== Staphylococcus aureus SAOUHSC_00647, ABC transporter ATP-binding protein [Q2G2E5] ==

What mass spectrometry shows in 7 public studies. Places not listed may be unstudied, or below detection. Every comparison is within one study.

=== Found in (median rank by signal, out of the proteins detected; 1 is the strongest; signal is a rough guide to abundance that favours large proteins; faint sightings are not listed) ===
* cultured cells [rank 450 of 1500 (6 studies, 290 to 780)]

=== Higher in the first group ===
* A549 cell infection environment vs TSB medium — ciprofloxacin-resistant Staphylococcus aureus (strain NCTC 8325 background) — 1.6-fold (n=3)
* TiO2 nanotube surface vs plain 3D-printed titanium surface — Staphylococcus aureus NCTC 8325 bacteria adhered to 3D-printed Ti-6Al-4V ELI surfaces for 8 h — 1.9-fold (n=3)

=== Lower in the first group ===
* monensin-resistant mutant 1 vs susceptible parent strain — Staphylococcus aureus USA300 JE2 strains grown in Mueller-Hinton broth — 1.3-fold (n=2)
* monensin-resistant mutant 2 vs susceptible parent strain — Staphylococcus aureus USA300 JE2 strains grown in Mueller-Hinton broth — 1.7-fold (n=2)
* monensin-resistant mutant 3 vs susceptible parent strain — Staphylococcus aureus USA300 JE2 strains grown in Mueller-Hinton broth — 1.5-fold (n=2)
* monensin-resistant mutant 4 vs susceptible parent strain — Staphylococcus aureus USA300 JE2 strains grown in Mueller-Hinton broth — 1.4-fold (n=2)
* 3.13 µM I16 vs DMSO, stationary phase — Staphylococcus aureus NCTC 8325 cultures in stationary growth phase — 1.9-fold (n=3)